Phosphorylation sites in channel catfish ovary (CCO) cells infected with snakehead vesiculovirus versus mock (1 to 137 of 1102)

Channel catfish ovary (CCO) cells, an established fish cell line, were infected with snakehead vesiculovirus (SHVV) or mock-infected and harvested 24 hours later. SHVV is a negative-sense RNA virus of the rhabdovirus family that causes disease in farmed snakehead fish. Phosphorylated peptides were enriched on IMAC beads and quantified without labels to see which host phosphorylation sites shift during infection.

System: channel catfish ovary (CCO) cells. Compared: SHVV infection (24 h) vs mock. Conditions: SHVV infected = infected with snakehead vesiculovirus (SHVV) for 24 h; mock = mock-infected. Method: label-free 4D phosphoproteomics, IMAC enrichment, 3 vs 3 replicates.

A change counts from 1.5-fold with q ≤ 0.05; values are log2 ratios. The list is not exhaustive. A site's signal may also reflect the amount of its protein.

Of 3188 phosphorylation sites compared, 610 were higher and 492 lower in “SHVV infected” than in “mock”.

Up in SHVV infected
dip2ba S101 (Disco-interacting protein 2 B-A) [W5UBI8]: +5.3, 3/3 agree; mapk14a Y183 (Mitogen-activated protein kinase) [W5UKF7]: +4.6, 3/3 agree; LOC108268151 T184 (poly(U)-binding-splicing factor PUF60-B-like isoform X4) [A0A2D0RD00]: +4.3, 3/3 agree; huwe1 S2987 (E3 ubiquitin-protein ligase HUWE1 isoform X10) [A0A2D0SII2]: +4.0, 3/3 agree; SUB1 S16 (Activated RNA polymerase II transcriptional coactivator p15) [W5UBL5]: +3.8, 3/3 agree; pdap1 S61 (28 kDa heat- and acid-stable phosphoprotein) [A0A2D0PX55]: +3.6, 3/3 agree; xrcc6 S608 (X-ray repair cross-complementing protein 6) [A0A2D0S923]: +3.5, 3/3 agree; bms1 T401 (ribosome biogenesis protein BMS1 homolog) [A0A2D0S8W6]: +3.4, 3/3 agree; NUP53 T39 (Nucleoporin NUP53) [E3TGR8]: +3.3, 3/3 agree; smcr8 S730 (Smith-Magenis syndrome chromosomal region candidate gene 8 protein) [A0A2D0PTS6]: +3.3, 3/3 agree; SUB1 S18 (Activated RNA polymerase II transcriptional coactivator p15) [W5UBL5]: +3.3, 3/3 agree; LOC108275986 S22 (A0A2D0SJ30 heterogeneous nuclear ribonucleoprotein A1-like) [A0A2D0SK75]: +3.2, 3/3 agree; arhgef2 S185 (A0A2D0S329 rho guanine nucleotide exchange factor 2 isoform X2) [A0A2D0T7I0]: +2.9, 3/3 agree; tmsb4x T23 (Thymosin beta) [A0A2D0Q889]: +2.9, 3/3 agree; PRKAR1A S73 (cAMP-dependent protein kinase type I-alpha regulatory subunit) [W5UDM9]: +2.9, 3/3 agree; mbd3 S24 (methyl-CpG-binding domain protein 3 isoform X4) [A0A2D0T827]: +2.8, 3/3 agree.
ywhaba S205 (14-3-3 protein beta/alpha-A-like) [W5UTN0]: +2.8, 3/3 agree; KAD2 S5 (Adenylate kinase 2, mitochondrial) [E3TFU9]: +2.8, 3/3 agree; ppp1r12a S504 (Protein phosphatase 1 regulatory subunit) [A0A2D0T2U8]: +2.7, 3/3 agree; sh3pxd2a S982 (SH3 and PX domain-containing protein 2A isoform X4) [A0A2D0Q7L8]: +2.7, 3/3 agree; KCTD10 S145 (BTB/POZ domain-containing adapter for CUL3-mediated RhoA degradation protein 3) [W5U7C8]: +2.7, 3/3 agree; LOC108276748 S1228 (Uncharacterized protein si:dkey-250d21.1) [A0A2D0SPD0]: +2.7, 3/3 agree; LOC108274713 S668 (thyroid hormone receptor-associated protein 3-like isoform X3) [A0A2D0SDE7]: +2.7, 3/3 agree; peak1 S724 (pseudopodium-enriched atypical kinase 1) [A0A2D0SEK7]: +2.6, 3/3 agree; LOC108277929 S498 (stromal interaction molecule 1-like) [A0A2D0SVC6]: +2.6, 3/3 agree; LOC100304655 S27 (keratin, type II cytoskeletal 8 isoform X1) [A0A2D0SJN8]: +2.6, 3/3 agree; c12h7orf57 S177 (Uncharacterized protein C7orf57 homolog) [A0A2D0S556]: +2.6, 3/3 agree; stk11ip S579 (serine/threonine-protein kinase 11-interacting protein isoform X4) [A0A2D0S2K4]: +2.6, 3/3 agree; nm23 S126 (Nucleoside diphosphate kinase) [Q9DFC0]: +2.5, 3/3 agree; yeats2 S468 (YEATS domain-containing protein 2) [A0A2D0T7K1]: +2.5, 3/3 agree; GEMI2 S38 (Gem-associated protein 2) [E3TF03]: +2.5, 3/3 agree; klc1 S167 (kinesin light chain 1 isoform X7) [A0A2D0QL01]: +2.4, 3/3 agree.
dbn1 S268 (drebrin isoform X4) [A0A2D0T1I7]: +2.4, 3/3 agree; dpysl5 S532 (dihydropyrimidinase-related protein 5) [A0A2D0RR76]: +2.4, 3/3 agree; hcfc1 S690 (host cell factor 1 isoform X4) [A0A2D0QZH0]: +2.4, 3/3 agree; LOC108268886 S205 (SLAIN motif-containing protein-like) [A0A2D0RHT4]: +2.4, 3/3 agree; CTR9 S1070 (RNA polymerase-associated protein CTR9) [W5U5U5]: +2.4, 3/3 agree; LOC108260233 S6 (tripartite motif-containing protein 16-like) [A0A2D0QDL9]: +2.3, 3/3 agree; ppp1r12a S443 (Protein phosphatase 1 regulatory subunit) [A0A2D0T2U8]: +2.3, 3/3 agree; rap1gds1 S549 (rap1 GTPase-GDP dissociation stimulator 1 isoform X3) [A0A2D0REH1]: +2.3, 2/2 agree; scrib S1745 (protein scribble homolog isoform X11) [A0A2D0RCZ4]: +2.3, 3/3 agree; nup133 S23 (nuclear pore complex protein Nup133) [A0A2D0Q3I9]: +2.3, 3/3 agree; otud7b S28 (OTU domain-containing protein 7B isoform X2) [A0A2D0PS43]: +2.3, 2/2 agree; LOC108271114 S20 (cold-inducible RNA-binding protein B-like isoform X1) [A0A2D0RUN5]: +2.3, 3/3 agree; casp9 S313 (caspase-9 isoform X3) [A0A2D0SLE1]: +2.3, 3/3 agree; XAB2 S797 (Pre-mRNA-splicing factor SYF1) [W5UE93]: +2.3, 2/2 agree; WDTC1 S499 (WD and tetratricopeptide repeats protein 1) [W5US09]: +2.3, 3/3 agree; pdap1 S56 (28 kDa heat- and acid-stable phosphoprotein) [A0A2D0PX55]: +2.3, 3/3 agree.
pdxdc1 S668 (pyridoxal-dependent decarboxylase domain-containing protein 1 isoform X2) [A0A2D0PSK2]: +2.3, 3/3 agree; LOC108262761 S1369 (chromodomain-helicase-DNA-binding protein 4-like) [A0A2D0QLG0]: +2.3, 3/3 agree; PAK2 S160 (Non-specific serine/threonine protein kinase) [W5UM00]: +2.3, 3/3 agree; LOC108256425 S390 (Non-specific serine/threonine protein kinase) [A0A2D0PTN7]: +2.2, 3/3 agree; PRKAR1A S79 (cAMP-dependent protein kinase type I-alpha regulatory subunit) [W5UDM9]: +2.2, 3/3 agree; LOC108276396 S405 (proteasomal ubiquitin receptor ADRM1-like isoform X2) [A0A2D0SLE3]: +2.2, 3/3 agree; cyld S287 (ubiquitin carboxyl-terminal hydrolase CYLD) [A0A2D0Q920]: +2.2, 3/3 agree; Csrp2 S80 (Cysteine and glycine-rich protein 2) [W5UL50]: +2.2, 2/2 agree; pisd S280 (Phosphatidylserine decarboxylase proenzyme, mitochondrial) [A0A2D0QEP2]: +2.2, 3/3 agree; LOC108275627 S138 (la-related protein 4-like) [A0A2D0SHQ5]: +2.2, 3/3 agree; hcfc1 S585 (host cell factor 1 isoform X4) [A0A2D0QZH0]: +2.1, 3/3 agree; sae1 S186 (SUMO-activating enzyme subunit 1 isoform X2) [A0A2D0SW59]: +2.1, 2/2 agree; dennd4c S1686 (DENN domain-containing protein 4C isoform X2) [A0A2D0RB62]: +2.1, 2/2 agree; erbin S1068 (protein LAP2 isoform X3) [A0A2D0SN74]: +2.1, 3/3 agree; LOC108270049 S6 (acetylserotonin O-methyltransferase-like) [A0A2D0RMQ0]: +2.1, 3/3 agree; cdc42ep5 S215 (cdc42 effector protein 5 isoform X2) [A0A2D0R6R5]: +2.1, 2/2 agree.
krt18 S68 (keratin, type I cytoskeletal 18) [A0A2D0SJ35]: +2.1, 3/3 agree; Ikbkg S180 (NF-kappa-B essential modulator) [W5UL35]: +2.0, 3/3 agree; gmps S487 (GMP synthase [glutamine-hydrolyzing]) [A0A2D0QVZ2]: +2.0, 3/3 agree; LOC108276969 S2432 (neurofibromin isoform X3) [A0A2D0SPN1]: +2.0, 3/3 agree; nucb2 S332 (nucleobindin-2 isoform X2) [A0A2D0RWR5]: +2.0, 3/3 agree.

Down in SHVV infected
ZZEF1 S2078 (Zinc finger ZZ-type and EF-hand domain-containing protein 1) [W5U6E2]: -3.4, 2/2 agree; Dgcr14 S284 (protein DGCR14) [W5U6D2]: -3.2, 2/2 agree; gigyf2 S32 (PERQ amino acid-rich with GYF domain-containing protein 2 isoform X2) [A0A2D0T8S5]: -2.8, 3/3 agree; prrc2a S1385 (protein PRRC2A isoform X2) [A0A2D0S2D5]: -2.7, 3/3 agree; LOC108260144 S155 (serine/arginine repetitive matrix protein 1-like) [A0A2D0QBL5]: -2.6, 2/2 agree; LOC108274116 S374 (zinc finger CCCH domain-containing protein 7B-like isoform X3) [A0A2D0SB98]: -2.5, 3/3 agree; Cdc42ep3 S88 (CDC42 effector protein 3) [W5UE21]: -2.5, 2/2 agree; rbmx S189 (RNA-binding motif protein, X chromosome isoform X2) [A0A2D0RIR8]: -2.5, 3/3 agree; stk4 S324 (serine/threonine-protein kinase 4) [A0A2D0RXU8]: -2.4, 3/3 agree; gigyf1 S24 (PERQ amino acid-rich with GYF domain-containing protein 1 isoform X3) [A0A2D0RB34]: -2.4, 2/2 agree; STARD3NL S211 (MLN64 N-terminal domain) [W5UQS5]: -2.4, 2/2 agree; oxsr1 S339 (serine/threonine-protein kinase OSR1 isoform X4) [A0A2D0PPP8]: -2.4, 3/3 agree; dcaf1 S66 (protein VPRBP isoform X4) [A0A2D0R2A3]: -2.4, 2/2 agree; dlc1 S1136 (rho GTPase-activating protein 7 isoform X1) [A0A2D0QGE1]: -2.3, 2/2 agree; LOC108267406 S397 (nuclear receptor-binding protein 2-like) [A0A2D0R8M3]: -2.3, 2/2 agree; DSP S2644 (Desmoplakin) [W5URJ4]: -2.3, 3/3 agree; ktn1 S218 (kinectin isoform X4) [A0A2D0RP62]: -2.2, 3/3 agree; mast1 S773 (microtubule-associated serine/threonine-protein kinase 1 isoform X3) [A0A2D0S4B9]: -2.2, 3/3 agree.
atp7a S476 (copper-transporting ATPase 1) [A0A2D0SFZ2]: -2.2, 3/3 agree; clip2 S849 (CAP-Gly domain-containing linker protein 2 isoform X3) [A0A2D0QCN0]: -2.1, 2/2 agree; eef2k S15 (Eukaryotic elongation factor 2 kinase) [A0A2D0SA43]: -2.1, 2/2 agree; LOC108260144 S146 (serine/arginine repetitive matrix protein 1-like) [A0A2D0QBL5]: -2.1, 3/3 agree; chd2 S173 (chromodomain-helicase-DNA-binding protein 2 isoform X3) [A0A2D0QRQ0]: -2.1, 2/2 agree; RBM15 S573 (Putative RNA-binding protein 15) [W5U7A2]: -2.1, 3/3 agree; LOC108270447 S606 (SAM and SH3 domain-containing protein 1-like isoform X3) [A0A2D0RQ69]: -2.1, 3/3 agree; rtn4 S587 (Reticulon) [A0A2D0QG50]: -2.1, 2/2 agree; MFAP1 S54 (Microfibrillar-associated protein 1) [W5UCM1]: -2.1, 3/3 agree; ppp1r13l T153 (relA-associated inhibitor) [A0A2D0QRS5]: -2.0, 3/3 agree; LOC108270447 S288 (SAM and SH3 domain-containing protein 1-like isoform X3) [A0A2D0RQ69]: -2.0, 2/2 agree; casc3 S165 (protein CASC3) [A0A2D0Q1G2]: -2.0, 3/3 agree; RRP12 S94 (RRP12-like protein) [W5U672]: -2.0, 3/3 agree; LOC108277929 S645 (stromal interaction molecule 1-like) [A0A2D0SVC6]: -2.0, 2/2 agree; LOC101154666 S132 (matrin-3) [A0A2D0RG49]: -2.0, 3/3 agree; tns1 S1336 (tensin-1 isoform X16) [A0A2D0R3D7]: -1.9, 2/2 agree; phf2 S875 (lysine-specific demethylase PHF2 isoform X2) [A0A2D0PLE1]: -1.9, 2/2 agree; LOC108279739 S406 (liprin-beta-1-like) [A0A2D0T418]: -1.9, 3/3 agree.
cnot2 S146 (CCR4-NOT transcription complex subunit 2) [A0A2D0T682]: -1.9, 3/3 agree; LOC108267557 S21 (4F2 cell-surface antigen heavy chain-like) [A0A2D0RBJ4]: -1.9, 3/3 agree; pard3 S425 (partitioning defective 3 homolog isoform X2) [A0A2D0RZQ3]: -1.8, 3/3 agree; LOC108257201 S328 (protein NDRG1-like) [A0A2D0PW52]: -1.8, 3/3 agree; Ube4b S99 (Ubiquitin conjugation factor E4 B) [W5U9U8]: -1.8, 2/2 agree; mknk2 S173 (MAP kinase-interacting serine/threonine-protein kinase 2 isoform X2) [A0A2D0QYB6]: -1.8, 3/3 agree; LOC108255777 S346 (drebrin-like protein B isoform X2) [A0A2D0PLJ3]: -1.8, 3/3 agree; itsn1 S988 (intersectin-1 isoform X3) [A0A2D0Q3F1]: -1.8, 3/3 agree; LOC108270367 S5506 (plectin-like isoform X1) [A0A2D0RPN8]: -1.7, 3/3 agree; LOC108259308 S190 (plakophilin-3-like) [A0A2D0Q9V8]: -1.7, 3/3 agree; Fam53c S195 (Protein FAM53C) [W5UDL8]: -1.7, 3/3 agree; LOC108280681 S248 (epidermal growth factor receptor substrate 15-like 1 isoform X3) [A0A2D0T9B2]: -1.7, 2/2 agree; eef2k S470 (Eukaryotic elongation factor 2 kinase) [A0A2D0SA43]: -1.7, 3/3 agree; MFAP1 T269 (Microfibrillar-associated protein 1) [W5UCM1]: -1.6, 3/3 agree; LOC108275095 S277 (eukaryotic translation initiation factor 5B-like isoform X3) [A0A2D0SFC5]: -1.6, 3/3 agree; scaf11 S606 (protein SCAF11) [A0A2D0SCQ3]: -1.6, 3/3 agree; ik S447 (protein Red) [A0A2D0SZB0]: -1.6, 2/2 agree; LOC108265340 S558 (ubiquitin-associated protein 2-like isoform X3) [A0A2D0QZ57]: -1.6, 3/3 agree.
LOC108272935 S42 (RNA binding protein fox-1 homolog 2-like isoform X7) [A0A2D0S510]: -1.6, 3/3 agree; foxk2 S327 (forkhead box protein K2 isoform X2) [A0A2D0SAA3]: -1.6, 3/3 agree; eps15l1 S391 (epidermal growth factor receptor substrate 15-like 1 isoform X4) [A0A2D0RUD2]: -1.6, 3/3 agree; prrc2a S817 (protein PRRC2A isoform X2) [A0A2D0S2D5]: -1.6, 3/3 agree; mast1 S38 (microtubule-associated serine/threonine-protein kinase 1 isoform X3) [A0A2D0S4B9]: -1.6, 3/3 agree; LOC108279889 S510 (transcription intermediary factor 1-alpha-like isoform X4) [A0A2D0T4Z1]: -1.6, 2/2 agree; RN122 S84 (RING finger protein 122) [E3TG23]: -1.6, 3/3 agree; LOC108264552 S536 (ras GTPase-activating protein 2-like isoform X2) [A0A2D0QTN3]: -1.5, 3/3 agree; tox4 S179 (TOX high mobility group box family member 4 isoform X6) [A0A2D0QHC2]: -1.5, 2/2 agree; dlg5 S1692 (disks large homolog 5 isoform X5) [A0A2D0QLW0]: -1.5, 3/3 agree; Aldoa S46 (Fructose-bisphosphate aldolase) [W5UMJ7]: -1.5, 2/2 agree; nfil3 S387 (Nuclear factor interleukin-3-regulated protein) [W5U643]: -1.5, 3/3 agree; ca144 S104 (upf0485 protein c1orf144-like protein isoform X1) [A0A2D0SGD0]: -1.5, 3/3 agree; HNRNPK S263 (Heterogeneous nuclear ribonucleoprotein K) [W5UMT1]: -1.5, 3/3 agree.

Among the increases, the activation-loop tyrosine of the stress kinase p38 MAPK (mapk14a Y183) rises about 24-fold, in line with activation of stress signalling during viral infection. Sites on RNA-binding and RNA-processing proteins such as GIGYF1 and GIGYF2, PRRC2A, RBMX and an SRRM1-like protein are lower in infected cells. Site intensities were not adjusted for protein amount, so some changes may reflect altered protein levels rather than altered phosphorylation.